## BP1211 (Exported protein), Bordetella pertussis

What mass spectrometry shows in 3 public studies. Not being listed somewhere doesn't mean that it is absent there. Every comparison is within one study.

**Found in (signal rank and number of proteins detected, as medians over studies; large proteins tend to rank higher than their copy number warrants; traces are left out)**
* cultured cells — no. 1500 of 2300 (1 study)

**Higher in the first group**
* Bordetella pertussis Tohama I cultured in Steiner-Scholte medium | iron-depleted vs iron-replete medium, wild type | quantified only in WT iron-depleted (n=4)
* Bordetella pertussis Tohama I cultured in Steiner-Scholte medium | iron-depleted vs iron-replete medium, hfq mutant | quantified only in hfq mutant iron-depleted (n=4)
* TCA-precipitated culture supernatant of Bordetella pertussis Tohama I grown in Stainer-Scholte medium | JN1 rplN 5'-UTR mutant vs wild type | 1.9x (n=3)

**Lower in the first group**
* Bordetella pertussis Tohama I cultured in Steiner-Scholte medium | hfq deletion vs wild type, both in iron-depleted medium | 7.5x (n=4)